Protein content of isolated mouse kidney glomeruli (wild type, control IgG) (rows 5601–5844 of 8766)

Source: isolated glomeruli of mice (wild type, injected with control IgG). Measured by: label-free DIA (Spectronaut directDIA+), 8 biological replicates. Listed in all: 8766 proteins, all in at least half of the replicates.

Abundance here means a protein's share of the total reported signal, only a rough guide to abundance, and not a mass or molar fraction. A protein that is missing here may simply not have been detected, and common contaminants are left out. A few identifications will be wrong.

| Symbol | Accession | Protein name | Share (ppm) | Detected in |
| --- | --- | --- | --- | --- |
| Arfrp1 | Q8BXL7 | ADP-ribosylation factor-related protein 1 | 6.9 | 8/8 |
| Ice1 | E9Q286 | Little elongation complex subunit 1 | 6.9 | 8/8 |
| Zdhhc5 | Q8VDZ4 | Palmitoyltransferase ZDHHC5 | 6.9 | 8/8 |
| Nek1 | P51954 | Serine/threonine-protein kinase Nek1 | 6.9 | 8/8 |
| Slirp | Q9D8T7 | SRA stem-loop-interacting RNA-binding protein, mitochondrial | 6.9 | 8/8 |
| 2310061I04Rik | B8JJ69 | RIKEN cDNA 2310061I04 gene | 6.9 | 8/8 |
| Gdpd1 | Q9CRY7 | Lysophospholipase D GDPD1 | 6.9 | 8/8 |
| Serpina3n | Q91WP6 | Serine protease inhibitor A3N | 6.9 | 8/8 |
| Bola2 | Q8BGS2 | BolA-like protein 2 | 6.9 | 8/8 |
| Epb41l1 | Q9Z2H5 | Band 4.1-like protein 1 | 6.9 | 8/8 |
| Aadac | Q99PG0 | Arylacetamide deacetylase | 6.9 | 8/8 |
| Gltp | Q9JL62 | Glycolipid transfer protein | 6.8 | 8/8 |
| Nr2f6 | P43136 | Nuclear receptor subfamily 2 group F member 6 | 6.8 | 8/8 |
| Slco3a1 | Q8R3L5 | Solute carrier organic anion transporter family member 3A1 | 6.8 | 8/8 |
| Masp2 | Q91WP0 | Mannan-binding lectin serine protease 2 | 6.8 | 8/8 |
| Trmt6 | Q8CE96 | tRNA (adenine(58)-N(1))-methyltransferase non-catalytic subunit TRM6 | 6.8 | 8/8 |
| Tigar | Q8BZA9 | Fructose-2,6-bisphosphatase TIGAR | 6.8 | 8/8 |
| Dcaf11 | Q91VU6 | DDB1- and CUL4-associated factor 11 | 6.8 | 8/8 |
| Ndufa4l2 | Q4FZG9 | NADH dehydrogenase [ubiquinone] 1 alpha subcomplex subunit 4-like 2 | 6.8 | 8/8 |
| Mbd1 | Q9Z2E2 | Methyl-CpG-binding domain protein 1 | 6.8 | 8/8 |
| Igkv9-124 | A0A075B5K2 | Immunoglobulin kappa chain variable 9-124 | 6.8 | 8/8 |
| Tprkb | Q8QZZ7 | EKC/KEOPS complex subunit Tprkb | 6.8 | 8/8 |
| Ddx56 | Q9D0R4 | Probable ATP-dependent RNA helicase DDX56 | 6.8 | 8/8 |
| Ppip5k1 | A2ARP1 | Inositol hexakisphosphate and diphosphoinositol-pentakisphosphate kinase 1 | 6.8 | 8/8 |
| Zfp41 | Q02526 | Zinc finger protein 41 | 6.8 | 8/8 |
| Tnrc18 | Q80WC3 | Trinucleotide repeat-containing gene 18 protein | 6.8 | 8/8 |
| Hcar1 | Q8C131 | Hydroxycarboxylic acid receptor 1 | 6.8 | 8/8 |
| Cog2 | Q921L5 | Conserved oligomeric Golgi complex subunit 2 | 6.8 | 8/8 |
| Tmsb15b2 | A2AF31 | Thymosin beta | 6.8 | 8/8 |
| Lsm1 | Q8VC85 | U6 snRNA-associated Sm-like protein LSm1 | 6.8 | 8/8 |
| Isg20l2 | Q3U1G5 | Interferon-stimulated 20 kDa exonuclease-like 2 | 6.8 | 8/8 |
| Bmal1 | Q9WTL8 | Basic helix-loop-helix ARNT-like protein 1 | 6.8 | 8/8 |
| Acbd4 | E9Q289 | Acyl-Coenzyme A binding domain containing 4 | 6.8 | 8/8 |
| Rabgef1 | Q9JM13 | Rab5 GDP/GTP exchange factor | 6.8 | 8/8 |
| Senp7 | Q8BUH8 | Sentrin-specific protease 7 | 6.8 | 8/8 |
| Eed | Q921E6 | Polycomb protein EED | 6.8 | 8/8 |
| Lias | Q99M04 | Lipoyl synthase, mitochondrial | 6.8 | 8/8 |
| Trmu | Q9DAT5 | Mitochondrial tRNA-specific 2-thiouridylase 1 | 6.8 | 8/8 |
| Btf3 | Q64152 | Transcription factor BTF3 | 6.8 | 8/8 |
| Kdm5a | Q3UXZ9 | Lysine-specific demethylase 5A | 6.8 | 8/8 |
| Tars2 | Q3UQ84 | Threonine--tRNA ligase, mitochondrial | 6.8 | 8/8 |
| Zcchc24 | B2RVL6 | Zinc finger CCHC domain-containing protein 24 | 6.8 | 8/8 |
| Fmo2 | Q8K2I3 | Dimethylaniline monooxygenase [N-oxide-forming] 2 | 6.8 | 8/8 |
| Lhfpl6 | Q8BM86 | LHFPL tetraspan subfamily member 6 protein | 6.8 | 8/8 |
| Timm9 | Q9WV98 | Mitochondrial import inner membrane translocase subunit Tim9 | 6.7 | 8/8 |
| Nr1d1 | Q3UV55 | Nuclear receptor subfamily 1 group D member 1 | 6.7 | 8/8 |
| Akap13 | E9Q394 | A-kinase anchor protein 13 | 6.7 | 8/8 |
| Pxk | Q8BX57 | PX domain-containing protein kinase-like protein | 6.7 | 8/8 |
| Mettl14 | Q3UIK4 | N(6)-adenosine-methyltransferase non-catalytic subunit METTL14 | 6.7 | 8/8 |
| Igkv4-57-1 | A0A075B5M4 | Immunoglobulin kappa variable 4-57-1 | 6.7 | 8/8 |
| Rgl3 | Q3UYI5 | Ral guanine nucleotide dissociation stimulator-like 3 | 6.7 | 8/8 |
| Adgra3 | Q7TT36 | Adhesion G protein-coupled receptor A3 | 6.7 | 8/8 |
| Bpnt2 | Q80V26 | Golgi-resident adenosine 3',5'-bisphosphate 3'-phosphatase | 6.7 | 8/8 |
| Fuca1 | Q99LJ1 | Tissue alpha-L-fucosidase | 6.7 | 8/8 |
| Bacc1 | Q9DCT6 | BPTF-associated chromatin complex component 1 | 6.7 | 8/8 |
| Trappc5 | Q9CQA1 | Trafficking protein particle complex subunit 5 | 6.7 | 8/8 |
| Rbm15b | Q6PHZ5 | Putative RNA-binding protein 15B | 6.7 | 8/8 |
| Vamp4 | O70480 | Vesicle-associated membrane protein 4 | 6.7 | 8/8 |
| Ptpru | B1AUH1 | Receptor-type tyrosine-protein phosphatase U | 6.7 | 8/8 |
| Selenos | Q9BCZ4 | Selenoprotein S | 6.7 | 8/8 |
| Hdac10 | Q6P3E7 | Polyamine deacetylase HDAC10 | 6.7 | 8/8 |
| Rbms2 | Q8VC70 | RNA-binding motif, single-stranded-interacting protein 2 | 6.7 | 8/8 |
| Rbm26 | Q6NZN0 | RNA-binding protein 26 | 6.7 | 8/8 |
| Pgm2l1 | Q8CAA7 | Glucose 1,6-bisphosphate synthase | 6.7 | 8/8 |
| Tomm40l | Q9CZR3 | Mitochondrial import receptor subunit TOM40B | 6.7 | 8/8 |
| Usp3 | Q91W36 | Ubiquitin carboxyl-terminal hydrolase 3 | 6.7 | 8/8 |
| Igkv14-126 | A0A075B5K0 | Immunoglobulin kappa variable 14-126 | 6.7 | 7/8 |
| Cnep1r1 | Q3UJ81 | Nuclear envelope phosphatase-regulatory subunit 1 | 6.7 | 8/8 |
| Syap1 | Q9D5V6 | Synapse-associated protein 1 | 6.7 | 8/8 |
| Ank3 | G5E8K5 | Ankyrin-3 | 6.7 | 8/8 |
| Ccdc97 | Q9DBT3 | Coiled-coil domain-containing protein 97 | 6.7 | 8/8 |
| Slc37a2 | Q9WU81 | Glucose-6-phosphate exchanger SLC37A2 | 6.7 | 8/8 |
| Pigu | Q8K358 | GPI-anchor transamidase component PIGU | 6.7 | 8/8 |
| Pafah2 | Q8VDG7 | Platelet-activating factor acetylhydrolase 2, cytoplasmic | 6.7 | 8/8 |
| Rftn2 | Q8CHX7 | Raftlin-2 | 6.7 | 8/8 |
| Tubg1 | P83887 | Tubulin gamma-1 chain | 6.7 | 8/8 |
| Spout1 | Q3UHX9 | 28S rRNA (uridine-N(3))-methyltransferase | 6.7 | 8/8 |
| Fbxw17 | Q8CFE8 | F-box and WD-40 domain protein 17 | 6.7 | 8/8 |
| Efnb1 | P52795 | Ephrin-B1 | 6.7 | 8/8 |
| Adipoq | Q60994 | Adiponectin | 6.7 | 8/8 |
| Glt8d1 | Q6NSU3 | Glycosyltransferase 8 domain-containing protein 1 | 6.7 | 8/8 |
| Ess2 | O70279 | Splicing factor ESS-2 homolog | 6.7 | 8/8 |
| Gfm2 | Q8R2Q4 | Ribosome-releasing factor 2, mitochondrial | 6.6 | 8/8 |
| Clcnkb | Q9WUB6 | Chloride channel protein ClC-Kb | 6.6 | 8/8 |
| Gpsm3 | Q3U1Z5 | G-protein-signaling modulator 3 | 6.6 | 8/8 |
| Focad | A2AKG8 | Focadhesin | 6.6 | 8/8 |
| Znrf2 | Q71FD5 | E3 ubiquitin-protein ligase ZNRF2 | 6.6 | 8/8 |
| Nol6 | Q8R5K4 | Nucleolar protein 6 | 6.6 | 8/8 |
| Fggy | A2AJL3 | FGGY carbohydrate kinase domain-containing protein | 6.6 | 8/8 |
| Tut1 | Q8R3F9 | Speckle targeted PIP5K1A-regulated poly(A) polymerase | 6.6 | 8/8 |
| Rgl2 | Q61193 | Ral guanine nucleotide dissociation stimulator-like 2 | 6.6 | 8/8 |
| Snupn | Q80W37 | Snurportin-1 | 6.6 | 8/8 |
| Utp20 | Q5XG71 | Small subunit processome component 20 homolog | 6.6 | 8/8 |
| Rpa3 | Q9CQ71 | Replication protein A 14 kDa subunit | 6.6 | 8/8 |
| Ltn1 | Q6A009 | E3 ubiquitin-protein ligase listerin | 6.6 | 8/8 |
| Cdk19 | Q8BWD8 | Cyclin-dependent kinase 19 | 6.6 | 8/8 |
| Gga3 | Q8BMI3 | ADP-ribosylation factor-binding protein GGA3 | 6.6 | 8/8 |
| Txnip | Q8BG60 | Thioredoxin-interacting protein | 6.6 | 8/8 |
| Sts | P50427 | Steryl-sulfatase | 6.6 | 8/8 |
| Ivns1abp | Q920Q8 | Influenza virus NS1A-binding protein homolog | 6.6 | 8/8 |
| Gpatch1 | Q9DBM1 | G patch domain-containing protein 1 | 6.6 | 8/8 |
| Dhrsx | Q8VBZ0 | Polyprenol dehydrogenase | 6.6 | 8/8 |
| B9d1 | Q9R1S0 | B9 domain-containing protein 1 | 6.5 | 8/8 |
| Slc43a3 | A2AVZ9 | Equilibrative nucleobase transporter 1 | 6.5 | 8/8 |
| Phospho1 | Q8R2H9 | Phosphoethanolamine/phosphocholine phosphatase | 6.5 | 8/8 |
| Pdgfra | P26618 | Platelet-derived growth factor receptor alpha | 6.5 | 8/8 |
| Pdzd11 | Q9CZG9 | PDZ domain-containing protein 11 | 6.5 | 8/8 |
| Kti12 | Q9D1R2 | Protein KTI12 homolog | 6.5 | 8/8 |
| Gfra2 | O08842 | GDNF family receptor alpha-2 | 6.5 | 8/8 |
| Fhip1b | Q3U2I3 | FHF complex subunit HOOK-interacting protein 1B | 6.5 | 8/8 |
| Mrps7 | Q80X85 | Small ribosomal subunit protein uS7m | 6.5 | 8/8 |
| Ehmt1 | Q5DW34 | Histone-lysine N-methyltransferase EHMT1 | 6.5 | 8/8 |
| Smim8 | Q9CQQ0 | Small integral membrane protein 8 | 6.5 | 8/8 |
| Rfc1 | P35601 | Replication factor C subunit 1 | 6.5 | 8/8 |
| Helb | Q6NVF4 | DNA helicase B | 6.5 | 8/8 |
| Tbx2 | Q60707 | T-box transcription factor TBX2 | 6.5 | 8/8 |
| Fnbp4 | Q6ZQ03 | Formin-binding protein 4 | 6.5 | 8/8 |
| Cyp26b1 | Q811W2 | Cytochrome P450 26B1 | 6.5 | 8/8 |
| R3hdm1 | E9Q9Q2 | R3H domain containing 1 | 6.5 | 8/8 |
| Gpam | Q61586 | Glycerol-3-phosphate acyltransferase 1, mitochondrial | 6.5 | 8/8 |
| Prag1 | Q571I4 | Inactive tyrosine-protein kinase PRAG1 | 6.5 | 8/8 |
| Lrch2 | Q3UMG5 | Leucine-rich repeat and calponin homology domain-containing protein 2 | 6.5 | 5/8 |
| Gdpgp1 | Q3TLS3 | GDP-D-glucose phosphorylase 1 | 6.5 | 8/8 |
| Mia2 | Q91ZV0 | Melanoma inhibitory activity protein 2 | 6.5 | 8/8 |
| Srfbp1 | Q9CZ91 | Serum response factor-binding protein 1 | 6.5 | 8/8 |
| Tcf7l1 | Q9Z1J1 | Transcription factor 7-like 1 | 6.5 | 8/8 |
| Uhrf2 | Q7TMI3 | E3 ubiquitin-protein ligase UHRF2 | 6.5 | 8/8 |
| S100a1 | P56565 | Protein S100-A1 | 6.5 | 8/8 |
| Mcm7 | Q61881 | DNA replication licensing factor MCM7 | 6.5 | 8/8 |
| Ctss | O70370 | Cathepsin S | 6.5 | 8/8 |
| Tmem143 | Q8VD26 | Transmembrane protein 143 | 6.5 | 8/8 |
| Foxp1 | P58462 | Forkhead box protein P1 | 6.5 | 8/8 |
| Vangl2 | Q91ZD4 | Vang-like protein 2 | 6.5 | 8/8 |
| Pcmtd1 | P59913 | Protein-L-isoaspartate O-methyltransferase domain-containing protein 1 | 6.5 | 8/8 |
| Msh2 | P43247 | DNA mismatch repair protein Msh2 | 6.5 | 8/8 |
| Ttc4 | Q8R3H9 | Tetratricopeptide repeat protein 4 | 6.5 | 8/8 |
| Trnau1ap | Q80VC6 | tRNA selenocysteine 1-associated protein 1 | 6.5 | 8/8 |
| Antkmt | Q501J2 | Adenine nucleotide translocase lysine N-methyltransferase | 6.5 | 8/8 |
| Abhd17a | Q99JW1 | Alpha/beta hydrolase domain-containing protein 17A | 6.4 | 8/8 |
| Dock2 | Q8C3J5 | Dedicator of cytokinesis protein 2 | 6.4 | 8/8 |
| Hgfac | Q9R098 | Hepatocyte growth factor activator serine protease | 6.4 | 8/8 |
| Osbpl5 | Q9ER64 | Oxysterol-binding protein-related protein 5 | 6.4 | 8/8 |
| Vegfa | Q00731 | Vascular endothelial growth factor A, long form | 6.4 | 8/8 |
| Ag2 | Q3UPL5 | Uncharacterized protein C11orf96 homolog | 6.4 | 8/8 |
| Fam114a2 | Q8VE88 | Protein FAM114A2 | 6.4 | 8/8 |
| Trpm7 | Q923J1 | Transient receptor potential cation channel subfamily M member 7 | 6.4 | 8/8 |
| Vps72 | Q62481 | Vacuolar protein sorting-associated protein 72 homolog | 6.4 | 8/8 |
| Oxsm | Q9D404 | 3-oxoacyl-[acyl-carrier-protein] synthase, mitochondrial | 6.4 | 8/8 |
| Trim14 | Q8BVW3 | Tripartite motif-containing protein 14 | 6.4 | 8/8 |
| Chlsn | Q9CXL3 | Cholesin | 6.4 | 8/8 |
| Prkab2 | Q6PAM0 | 5'-AMP-activated protein kinase subunit beta-2 | 6.4 | 8/8 |
| Akap8l | Q9R0L7 | A-kinase anchor protein 8-like | 6.4 | 8/8 |
| Smim26 | Q3V460 | Gene model 561, (NCBI) | 6.4 | 8/8 |
| Gpc1 | Q9QZF2 | Glypican-1 | 6.4 | 8/8 |
| Irf2 | P23906 | Interferon regulatory factor 2 | 6.4 | 8/8 |
| Ccnk | O88874 | Cyclin-K | 6.4 | 8/8 |
| Rft1 | Q8C3B8 | Man(5)GlcNAc(2)-PP-dolichol translocation protein RFT1 | 6.4 | 8/8 |
| Plekhb2 | Q9QZC7 | Pleckstrin homology domain-containing family B member 2 | 6.4 | 8/8 |
| Bax | Q07813 | Apoptosis regulator BAX | 6.4 | 8/8 |
| Irf2bp2 | E9Q1P8 | Interferon regulatory factor 2-binding protein 2 | 6.4 | 8/8 |
| Rtn4ip1 | Q924D0 | NAD(P)H oxidoreductase RTN4IP1, mitochondrial | 6.4 | 8/8 |
| Commd4 | Q9CQ02 | COMM domain-containing protein 4 | 6.4 | 8/8 |
| Osbpl2 | Q8BX94 | Oxysterol-binding protein-related protein 2 | 6.4 | 8/8 |
| Rraga | Q80X95 | Ras-related GTP-binding protein A | 6.4 | 8/8 |
| Kdm6a | O70546 | Lysine-specific demethylase 6A | 6.4 | 8/8 |
| Nsrp1 | Q5NCR9 | Nuclear speckle splicing regulatory protein 1 | 6.4 | 8/8 |
| Med8 | Q9D7W5 | Mediator of RNA polymerase II transcription subunit 8 | 6.4 | 8/8 |
| Wdr75 | Q3U821 | WD repeat-containing protein 75 | 6.4 | 8/8 |
| Ap5b1 | Q3TAP4 | AP-5 complex subunit beta-1 | 6.4 | 8/8 |
| Acss3 | Q14DH7 | Acyl-CoA synthetase short-chain family member 3, mitochondrial | 6.4 | 8/8 |
| Casr | Q9QY96 | Extracellular calcium-sensing receptor | 6.4 | 8/8 |
| Tbc1d9 | Q3UYK3 | TBC1 domain family member 9 | 6.4 | 8/8 |
| Asah2 | Q9JHE3 | Neutral ceramidase | 6.4 | 8/8 |
| Tor4a | Q8BH02 | Torsin-4A | 6.4 | 8/8 |
| Zeb2 | Q9R0G7 | Zinc finger E-box-binding homeobox 2 | 6.3 | 8/8 |
| Prkag2 | Q91WG5 | 5'-AMP-activated protein kinase subunit gamma-2 | 6.3 | 8/8 |
| Tnks | Q6PFX9 | Poly [ADP-ribose] polymerase tankyrase-1 | 6.3 | 8/8 |
| Oit3 | Q8R4V5 | Oncoprotein-induced transcript 3 protein | 6.3 | 8/8 |
| Ahsa2 | Q8N9S3 | Activator of 90 kDa heat shock protein ATPase homolog 2 | 6.3 | 8/8 |
| Colgalt2 | Q6NVG7 | Procollagen galactosyltransferase 2 | 6.3 | 8/8 |
| Utp6 | Q8VCY6 | U3 small nucleolar RNA-associated protein 6 homolog | 6.3 | 8/8 |
| Erlin1 | Q91X78 | Erlin-1 | 6.3 | 8/8 |
| Slc11a2 | P49282 | Natural resistance-associated macrophage protein 2 | 6.3 | 8/8 |
| Eif4ebp2 | P70445 | Eukaryotic translation initiation factor 4E-binding protein 2 | 6.3 | 8/8 |
| Itgb4 | A2A863 | Integrin beta-4 | 6.3 | 8/8 |
| Pced1b | Q8BGX1 | PC-esterase domain-containing protein 1B | 6.3 | 8/8 |
| Slc17a5 | Q8BN82 | Sialin | 6.3 | 8/8 |
| Kcnj10 | Q9JM63 | ATP-sensitive inward rectifier potassium channel 10 | 6.3 | 8/8 |
| Atp11b | Q6DFW5 | Phospholipid-transporting ATPase IF | 6.3 | 8/8 |
| Tmem59 | Q9QY73 | Transmembrane protein 59 | 6.3 | 8/8 |
| Atg2b | Q80XK6 | Autophagy-related protein 2 homolog B | 6.3 | 8/8 |
| Mfsd4b5 | E9PYY6 | Major facilitator superfamily domain containing 4B5 | 6.3 | 8/8 |
| Pank2 | Q7M753 | Pantothenate kinase 2, mitochondrial | 6.3 | 8/8 |
| Tsr1 | Q5SWD9 | Pre-rRNA-processing protein TSR1 homolog | 6.3 | 8/8 |
| Tox4 | Q8BU11 | TOX high mobility group box family member 4 | 6.3 | 8/8 |
| Ndc1 | Q8VCB1 | Nucleoporin NDC1 | 6.3 | 8/8 |
| Nfya | P23708 | Nuclear transcription factor Y subunit alpha | 6.3 | 8/8 |
| Frs2 | Q8C180 | Fibroblast growth factor receptor substrate 2 | 6.3 | 8/8 |
| Shank1 | D3YZU1 | SH3 and multiple ankyrin repeat domains protein 1 | 6.3 | 7/8 |
| Mef2a | Q60929 | Myocyte-specific enhancer factor 2A | 6.3 | 8/8 |
| Rab32 | Q9CZE3 | Ras-related protein Rab-32 | 6.3 | 8/8 |
| Lsg1 | Q3UM18 | Large subunit GTPase 1 homolog | 6.3 | 8/8 |
| Mxra8 | Q9DBV4 | Matrix remodeling-associated protein 8 | 6.3 | 8/8 |
| Pcdhgb7 | Q91XX3 | Protocadherin gamma B7 | 6.2 | 8/8 |
| Elmod2 | Q8BGF6 | ELMO domain-containing protein 2 | 6.2 | 8/8 |
| Fgfr3 | Q61851 | Fibroblast growth factor receptor 3 | 6.2 | 6/8 |
| Fam76b | Q80XP8 | Protein FAM76B | 6.2 | 8/8 |
| Commd7 | Q8BG94 | COMM domain-containing protein 7 | 6.2 | 8/8 |
| Fbxw8 | Q8BIA4 | F-box/WD repeat-containing protein 8 | 6.2 | 8/8 |
| Emsy | Q8BMB0 | BRCA2-interacting transcriptional repressor EMSY | 6.2 | 8/8 |
| Kctd18 | E0CZ26 | Potassium channel tetramerisation domain containing 18 | 6.2 | 8/8 |
| Chpf2 | Q3UU43 | Hexosyltransferase | 6.2 | 8/8 |
| Retreg2 | Q6NS82 | Reticulophagy regulator 2 | 6.2 | 8/8 |
| Arhgap32 | Q811P8 | Rho GTPase-activating protein 32 | 6.2 | 8/8 |
| Abcb6 | Q9DC29 | ATP-binding cassette sub-family B member 6 | 6.2 | 8/8 |
| Unkl | Q5FWH2 | Putative E3 ubiquitin-protein ligase UNKL | 6.2 | 8/8 |
| Nrbf2 | Q8VCQ3 | Nuclear receptor-binding factor 2 | 6.2 | 8/8 |
| Sumf1 | Q8R0F3 | Formylglycine-generating enzyme | 6.2 | 8/8 |
| Otoa | Q8K561 | Otoancorin | 6.2 | 7/8 |
| Arih2 | Q9Z1K6 | E3 ubiquitin-protein ligase ARIH2 | 6.2 | 8/8 |
| Polr1h | Q791N7 | DNA-directed RNA polymerase I subunit RPA12 | 6.2 | 8/8 |
| Arhgef37 | A1IGU4 | Rho guanine nucleotide exchange factor 37 | 6.2 | 8/8 |
| Atxn1l | P0C7T6 | Ataxin-1-like | 6.2 | 8/8 |
| Armt1 | A6H630 | Damage-control phosphatase ARMT1 | 6.2 | 8/8 |
| Rps19bp1 | Q8C6B9 | Active regulator of SIRT1 | 6.2 | 8/8 |
| Filip1 | Q9CS72 | Filamin-A-interacting protein 1 | 6.2 | 8/8 |
| Smc2 | Q8CG48 | Structural maintenance of chromosomes protein 2 | 6.2 | 8/8 |
| Yrdc | Q3U5F4 | Threonylcarbamoyl-AMP synthase | 6.2 | 8/8 |
| Spata6 | Q3U6K5 | Spermatogenesis-associated protein 6 | 6.2 | 8/8 |
| Glrx3 | Q9CQM9 | Glutaredoxin-3 | 6.2 | 8/8 |
| Dapk2 | Q8VDF3 | Death-associated protein kinase 2 | 6.2 | 8/8 |
| Usp2 | O88623 | Ubiquitin carboxyl-terminal hydrolase 2 | 6.2 | 8/8 |
| Rreb1 | Q3UH06 | Ras-responsive element-binding protein 1 | 6.1 | 8/8 |
| Fkbp2 | P45878 | Peptidyl-prolyl cis-trans isomerase FKBP2 | 6.1 | 8/8 |
| Txndc15 | Q6P6J9 | Thioredoxin domain-containing protein 15 | 6.1 | 8/8 |
| Mrpl10 | Q3TBW2 | Large ribosomal subunit protein uL10m | 6.1 | 8/8 |
| Mlst8 | Q9DCJ1 | Target of rapamycin complex subunit LST8 | 6.1 | 8/8 |
| Nbn | Q9R207 | Nibrin | 6.1 | 8/8 |
| Iba57 | Q8CAK1 | Iron-sulfur cluster assembly factor IBA57, mitochondrial | 6.1 | 8/8 |
| Gfod1 | Q3UHD2 | Glucose-fructose oxidoreductase domain-containing protein 1 | 6.1 | 8/8 |
| Ccnd1 | P25322 | G1/S-specific cyclin-D1 | 6.1 | 8/8 |
| Ankrd33b | Q3U0L2 | Ankyrin repeat domain-containing protein 33B | 6.1 | 8/8 |
| Slc7a7 | Q9Z1K8 | Y+L amino acid transporter 1 | 6.1 | 8/8 |
| Fam167b | P17257 | Protein FAM167B | 6.1 | 8/8 |